DCBLD2 Uncharacterized protein in Gallus gallus [A0A3Q2U3L2]

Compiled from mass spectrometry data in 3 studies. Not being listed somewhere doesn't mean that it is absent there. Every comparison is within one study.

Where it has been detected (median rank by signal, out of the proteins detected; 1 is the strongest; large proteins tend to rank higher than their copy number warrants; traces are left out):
* brain  rank 1200 of 6300 (1 study)
* bursa of Fabricius (Gallus gallus with Reticuloendotheliosis virus)  rank 2700 of 5600 (1 study)

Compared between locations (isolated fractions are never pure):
* migrasomes (collagen) vs cell body, in Gallus gallus embryo cells: 1.8x higher (n=3)
* migrasomes (trypsin) vs cell body, in Gallus gallus embryo cells: 1.7x higher (n=2)